== Tpd52l1 (Tumor protein D53) in Mus musculus ==

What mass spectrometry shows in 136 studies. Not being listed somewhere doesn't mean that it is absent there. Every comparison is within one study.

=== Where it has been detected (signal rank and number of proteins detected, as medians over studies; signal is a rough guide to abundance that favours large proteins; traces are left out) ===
- quadriceps muscle — rank 990 of 3100 (1 study)
- pancreatic cancer cells — rank 1700 of 7100 (1 study)
- prostate — rank 1300 of 3100 (2 studies, 1300 to 1400)
- sublingual gland — rank 1600 of 3900 (1 study)
- lung adenocarcinoma cells — rank 2000 of 5500 (1 study)
- pancreas — rank 2500 of 7400 (2 studies, 2200 to 2800)
- lung fibroblasts — rank 2500 of 7100 (1 study)
- astrocytes — rank 2400 of 6200 (1 study)
- frontal cortex — rank 2300 of 5400 (2 studies, 2000 to 2700)
- B16 cells — rank 2400 of 5600 (1 study)
- brain endothelial cells — rank 2400 of 5500 (3 studies, 1900 to 2800)
- submandibular gland — rank 2000 of 3900 (1 study)
- soleus muscle — rank 2300 of 4800 (3 studies, 940 to 3100)
- pancreatic cancer organoids — rank 2400 of 5100 (1 study)
- hypothalamus — rank 2800 of 6700 (4 studies, 2200 to 3600)
- skeletal muscle — rank 2100 of 3800 (5 studies, 1900 to 5100)
- large intestine — rank 3000 of 7300 (1 study)
- nucleus accumbens — rank 2700 of 5400 (1 study)
- heart — rank 2500 of 4700 (4 studies, 2000 to 3200)
- cortex — rank 3000 of 6700 (1 study)
- ovary — rank 3400 of 7900 (1 study)
- spinal cord — rank 2800 of 5200 (2 studies, 1700 to 3900)
- dentate gyrus granule cell layer — rank 2500 of 3700 (1 study)
- gastrocnemius muscle — rank 2800 of 4700 (2 studies, 2500 to 3000)
- striatum — rank 3300 of 6500 (5 studies, 1600 to 5000)
- testis — rank 3500 of 7200 (5 studies, 2100 to 3900)
- sperm — rank 2800 of 4600 (2 studies, 2500 to 3100)
- brain — rank 3400 of 6400 (18 studies, middle half 2700 to 4000)
- mini-oocytes — rank 3300 of 6000 (1 study)
- embryonic stem cells — rank 3200 of 5600 (11 studies, middle half 3000 to 3800)
- stomach — rank 3600 of 7100 (1 study)
- dentate gyrus — rank 3000 of 4700 (1 study)
- neural progenitor cells — rank 3500 of 6300 (1 study)
- thalamus — rank 4200 of 8800 (1 study)
- kidney — rank 3800 of 7000 (6 studies, 1900 to 6700)
- retina — rank 4100 of 7700 (1 study)
- prefrontal cortex — rank 3700 of 6400 (1 study)
- pancreatic islets — rank 3600 of 5900 (3 studies, 3300 to 4200)
- colon epithelial cells — rank 3200 of 4700 (1 study)
- CGR8 cells — rank 3700 of 6000 (1 study)
- proximal colon — rank 3800 of 5900 (1 study)
- liver — rank 4000 of 6600 (13 studies, middle half 2800 to 4600)
- hippocampus — rank 4100 of 6700 (12 studies, middle half 3400 to 4400)
- intestinal epithelial cells — rank 4300 of 7300 (1 study)
- primary myoblasts — rank 4100 of 6000 (1 study)
- B16-F10 cells — rank 4600 of 7400 (1 study)
- embryonic fibroblasts — rank 4500 of 6900 (3 studies, 3800 to 4800)
- posterior presomitic mesoderm — rank 4800 of 7800 (1 study)
- hippocampal neurons — rank 4900 of 8000 (1 study)
- kidney tubules — rank 4500 of 6600 (1 study)
- cerebral cortex — rank 4600 of 6800 (7 studies, 2500 to 5000)
- cortical neurons — rank 5300 of 8600 (1 study)
- pluripotent stem cells — rank 4800 of 7000 (1 study)
- spermatogonia — rank 4900 of 7300 (1 study)
- forebrain — rank 5100 of 7600 (1 study)

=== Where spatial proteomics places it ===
- cytoplasm — liver

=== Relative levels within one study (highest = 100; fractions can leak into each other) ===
- septum 100, striatum 95, tectum 83, frontal cortex 67, down to cerebellum 16
- fractions of 4T1 cells: 2800 g pellet 100, large extracellular vesicles 86, blebbisomes 54, small extracellular vesicles 50

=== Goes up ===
- 4 weeks vs 1 week of age, in kidney of C57BL/6J mice: 1.6× (n=10)
- ethanol vs untreated, in Bbs4 knockout cells, in mouse kidney medullary (KM) cells: quantified only in Bbs4 KO EtOH (n=3)
- low arginine vs normal arginine medium, both with GCN2iB, in mouse MBEC4 brain microvascular endothelial cells: 1.7× (n=3)
- Mov10l1 conditional knockout vs littermate control, in testes of adult mice: 1.7× (n=5)

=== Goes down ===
- serum/LIF steady state vs 2iL ground state, in mouse E14Tg2a embryonic stem cells: 2.5× (n=3)
- epiblast-like stem cells (72 h) vs 2iL ground state, in mouse E14Tg2a embryonic stem cells: 1.6× (n=3)
- 2iL to serum/LIF for 7 days vs 2iL, in mouse E14Tg2a embryonic stem cells: 1.6× (n=3)
- 120 h vs 0 h, in mouse embryonic stem cell-derived gastruloids: 1.6× (n=3)
- CCl4 vs olive oil control, in liver of male C57BL/6 mice: 1.3× (n=3)
- advanced NASH (fibrotic) vs normal, in liver of mice: 1.5× (n=8)
- hepatocyte-specific Atg7 knockout vs control, in cytoplasmic fraction of livers from 3-month-old C57BL/6 mice: 1.7×
- hepatocyte Atg7 knockout with p62 S351A vs control, in cytoplasmic fraction of livers from 3-month-old C57BL/6 mice: 1.5×
- cerulein-induced acute pancreatitis vs sham, in pancreas of mice: 1.5× (n=6)
- 24 h 2D culture of primary hepatocytes vs whole liver, in primary hepatocytes isolated from liver of adult male C57BL/6NTac mice and 2D-cultured vs liver of adult male C57BL/6NTac mice: 4× (n=8)
- LPS (24 h) vs untreated, in mouse RAW 264.7 macrophage cells: 2.4× (n=3)
- Pkp2 conditional knockout vs control, in right ventricle of mice: 1.8× (n=5)

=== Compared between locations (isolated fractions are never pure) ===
- cerebellum vs frontal cortex, in Mus musculus: 4.4× lower (n=8)
- distal vs proximal colon epithelium, in Mus musculus: quantified only in proximal colon (n=4)
- dorsal spinal cord vs dorsal root ganglia, in Mus musculus: 3.7× higher (n=6)

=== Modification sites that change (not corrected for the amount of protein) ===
- S149 phosphorylation (O54818): 4OHT induction of cRAF-ErT2 (2 h) vs non-induced, both with DMSO, in Erk1-knockout, Erk2-null mouse embryonic stem cells expressing analogue-sensitive Erk2 Q103A and inducible cRAF-ErT2: 2.3× higher (n=3)
- S149 phosphorylation (O54818): pilocarpine-induced status epilepticus vs mock treatment, both 4 h after, diazepam given to both, in hippocampus of adult male C57BL/6N mice: 1.6× lower (n=4)
- S149 phosphorylation (O54818): 450 mOsm/l medium vs 350 mOsm/l control, both at 37 °C, in quiescent primary lung fibroblasts from mice, grown to confluence in culture: 1.4× lower (n=2)